Arabidopsis thaliana Protein SOSEKI 3 (SOK3)

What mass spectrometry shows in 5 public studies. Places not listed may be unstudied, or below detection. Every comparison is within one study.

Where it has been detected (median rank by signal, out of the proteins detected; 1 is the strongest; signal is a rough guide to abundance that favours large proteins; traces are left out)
whole plant  #5900 of 10000 (1 study)

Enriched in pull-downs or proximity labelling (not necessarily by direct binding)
streptavidin pull-downs of biotinylated proteins from Arabidopsis thaliana seedlings | Turbo-FMT pull-down vs Turbo-YFP pull-down | 3.8× (n=3)
streptavidin pull-downs from 5-day-old Arabidopsis thaliana whole seedlings | TurboID-YFP-LTI6b pull-down vs no-bait background control, in Col-0 | quantified only in Col-0 LTI6b bait (n=3)
streptavidin pull-downs from 5-day-old Arabidopsis thaliana whole seedlings | TurboID-YFP-LTI6b pull-down vs no-bait background control, in cesa3je5 | quantified only in je5 LTI6b bait (n=3)
streptavidin pull-downs from biotin-treated Col-0 seedlings expressing TurboID-YFP-LTI6b vs streptavidin pull-downs from biotin-treated Col-0 seedlings without TurboID construct | TurboID-YFP-LTI6b pull-down vs untagged Col-0 background | quantified only in LTI6b in Col-0 (n=3)
streptavidin pull-downs from biotin-treated rhm1-1 mutant seedlings expressing TurboID-YFP-LTI6b vs streptavidin pull-downs from biotin-treated rhm1-1 mutant seedlings without TurboID construct | TurboID-YFP-LTI6b pull-down vs untagged rhm1-1 background | quantified only in LTI6b in rhm1-1 (n=3)
streptavidin pull-downs of biotinylated proteins from five-day-old Arabidopsis thaliana seedlings | TurboID-YFP-REM1.2 vs Col-0 without TurboID, both in control medium | quantified only in REM1.2 control (n=3)
streptavidin pull-downs of biotinylated proteins from five-day-old Arabidopsis thaliana seedlings | TurboID-YFP-REM1.2 vs Col-0 without TurboID, both in 0.5 M sorbitol for 15 min | quantified only in REM1.2 sorbitol (n=3)
streptavidin pull-downs from Arabidopsis thaliana seedlings expressing RGA-TurboID vs streptavidin pull-downs from Arabidopsis thaliana seedlings expressing GFP-TurboID | RGA-TurboID pull-down vs GFP-TurboID control | 6.4× (n=3)
streptavidin pull-downs from 7-day-old Arabidopsis thaliana seedlings expressing TurboID-Venus-ROP6 vs streptavidin pull-downs from 7-day-old Arabidopsis thaliana seedlings expressing TurboID-YFP | TurboID-ROP6 pull-down vs TurboID-YFP alone, both mock-treated | 18× (n=3)
streptavidin pull-downs from 7-day-old Arabidopsis thaliana seedlings expressing TurboID-Venus-ROP6 vs streptavidin pull-downs from 7-day-old Arabidopsis thaliana seedlings expressing TurboID-YFP | TurboID-ROP6 pull-down vs TurboID-YFP alone, both IAA-treated | 5.5× (n=3)